**rplU (Large ribosomal subunit protein bL21), Escherichia coli**

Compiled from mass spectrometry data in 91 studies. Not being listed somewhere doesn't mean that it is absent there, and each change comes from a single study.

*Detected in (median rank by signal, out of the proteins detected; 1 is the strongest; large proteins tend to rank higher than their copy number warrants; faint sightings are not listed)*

- cultured cells (Escherichia coli with Escherichia virus T7)  rank 52 of 2700 (1 study)
- cultured cells (Escherichia coli with Piromyces finnis)  rank 80 of 1600 (1 study)
- cultured cells (Escherichia coli with Escherichia phage hildybeyeler)  rank 120 of 2400 (1 study)
- adhered cells  rank 81 of 1000 (1 study)
- biofilm  rank 120 of 2100 (2 studies, 53 to 200)
- cultured cells  rank 120 of 1600 (70 studies, middle half 62 to 180)
- cultured cells (Escherichia coli with Eggerthella lenta)  rank 120 of 1300 (1 study)
- SNU-C5 cells (Homo sapiens with Escherichia coli)  rank 4700 of 9100 (1 study)

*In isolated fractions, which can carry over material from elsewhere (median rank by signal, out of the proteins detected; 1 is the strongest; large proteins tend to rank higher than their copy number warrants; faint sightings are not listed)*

- cultured cells, insoluble fraction  rank 27 of 1900 (3 studies, 11 to 56)
- cultured cells, 40S particles  rank 22 of 1000 (1 study)
- cultured cells, 50S ribosomal particles  rank 21 of 860 (1 study)
- cultured cells, ribosomes  rank 20 of 460 (2 studies, 14 to 26)
- cultured cells, 50S ribosomal subunits  rank 24 of 560 (1 study)
- cultured cells, soluble high molecular weight fraction  rank 64 of 1800 (1 study)
- cultured cells, soluble fraction  rank 87 of 2100 (1 study)
- cultured cells, extracellular vesicles  rank 58 of 750 (1 study)
- cultured cells, protein aggregates  rank 100 of 2400 (1 study)
- cultured cells, Tris-soluble fraction  rank 62 of 830 (1 study)
- cultured cells, Tris/SDS-soluble fraction  rank 55 of 650 (1 study)
- colony biofilm, outer membrane and extracellular matrix  rank 70 of 610 (1 study)
- cultured cells, biomineralized gold nanoparticles  rank 49 of 230 (1 study)
- cultured cells, Tris/Triton X-100-soluble fraction  rank 100 of 820 (1 study)
- cultured cells, 30S ribosomal particles  rank 120 of 1000 (1 study)
- cultured cells, membrane vesicles, gradient fraction 10  rank 130 of 1100 (1 study)
- cultured cells, membrane vesicles  rank 170 of 1500 (1 study)
- cultured cells, membrane vesicles, gradient fraction 11  rank 220 of 1900 (1 study)
- cultured cells, OOPS interphase  rank 170 of 1100 (1 study)
- cultured cells, membrane vesicles, gradient fraction 8  rank 240 of 2000 (1 study)
- cultured cells, membrane vesicles, gradient fraction 2  rank 150 of 760 (1 study)
- culture medium (Escherichia phage lambda with Escherichia coli)  rank 210 of 1500 (1 study)
- cultured cells, membrane vesicles, gradient fraction 7  rank 270 of 2000 (1 study)
- cultured cells, membrane vesicles, gradient fraction 6  rank 280 of 2000 (1 study)
- cultured cells, membranes  rank 290 of 1600 (2 studies, 230 to 350)
- cultured cells, membrane vesicles, gradient fraction 5  rank 380 of 2000 (1 study)
- cultured cells, inclusion bodies  rank 310 of 1100 (1 study)
- cultured cells, membrane vesicles, gradient fraction 4  rank 510 of 2000 (1 study)

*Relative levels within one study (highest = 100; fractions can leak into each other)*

- fractions of cultured cells: membrane vesicles 100, membrane vesicles, gradient fraction 10 99, membrane vesicles, gradient fraction 8 90, membrane vesicles, gradient fraction 11 89, down to membrane vesicles, gradient fraction 3 34

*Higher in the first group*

- Escherichia coli K-12 cells growing in LB | 90 min outgrowth vs stationary phase (0 min) | 2.4x (n=2)
- Escherichia coli ATCC 25922 cells grown in LB to early stationary phase | corramycin (0.125x MIC) vs DMSO | 1.6x (n=4)
- human SNU-C5 colorectal cancer cells | EPEC-0 infection (2 h) vs uninfected | 14x (n=2)
- human SNU-C5 colorectal cancer cells | EPEC-1 infection (2 h) vs uninfected | 70x (n=2)
- human SNU-C5 colorectal cancer cells | EPEC-2 infection (2 h) vs uninfected | 60x (n=2)
- human SNU-C5 colorectal cancer cells | EPEC-1 TirAA infection (2 h) vs uninfected | 82x (n=2)

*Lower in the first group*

- Escherichia coli K-12 cultures grown in LB | carbon starvation (4 h in M9 salts without carbon) vs exponential growth in LB | 1.8x (n=2)
- 20S particles from sucrose gradients of Escherichia coli K-12 cells vs 30S ribosomal particles from sucrose gradients of Escherichia coli K-12 cells | 20S particles vs 30S particles, both in rneΔMTS strain | 7.3x (n=3)
- 40S particles from sucrose gradients of Escherichia coli K-12 cells vs 50S ribosomal particles from sucrose gradients of Escherichia coli K-12 cells | 40S particles vs 50S particles, both in rneΔMTS strain | 1.9x (n=4)
- Escherichia coli K-12 DH5α cells grown in M9LB medium | early stationary phase vs exponential phase | 1.4x (n=3)
- OOPS interphase (protein-RNA adducts) from UV-cross-linked Escherichia coli K-12 DH5α cells grown in M9LB medium | exponential phase vs lag phase | 1.4x (n=3)
- engineered formatotrophic Escherichia coli K4 strains | evolved K4Me2 vs K4e parental strain | 1.7x (n=3)
- Escherichia coli cells grown in M9 minimal medium | strain LY177 vs strain BW25113, both in glucose | 2.2x (n=3)

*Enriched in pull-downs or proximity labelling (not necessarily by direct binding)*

- anti-FLAG pull-downs of peptidisc-reconstituted membrane proteome from Escherichia coli K-12 cells | SecY-SPA pull-down vs control pull-down | 4.1x (n=3)
- soluble lysate of Escherichia coli on Ni-NTA columns | Resc4 pull-down vs column without bait | 18x (n=2)
- pull-downs from Escherichia coli MG1655 lysate with immobilized DXPS-ABP 1 adducts | DXPS-ABP 1 adduct pull-down vs biotin control | 3.3x (n=3, technical repeats)